# Sus scrofa DEF6 (DEF6 guanine nucleotide exchange factor) [A0A4X1SZX6]

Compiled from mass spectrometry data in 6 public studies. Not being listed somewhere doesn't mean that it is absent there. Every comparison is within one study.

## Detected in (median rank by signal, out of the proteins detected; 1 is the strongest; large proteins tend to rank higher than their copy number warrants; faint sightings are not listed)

• peripheral blood mononuclear cells — no. 880 of 2800 (1 study)
• longissimus dorsi muscle — no. 1200 of 5100 (1 study)
• endometrium — no. 2900 of 5100 (1 study)
• pancreas — no. 3900 of 6900 (1 study)
• pancreatic ductal organoids — no. 4400 of 8300 (1 study)
• lung — no. 4100 of 6100 (1 study)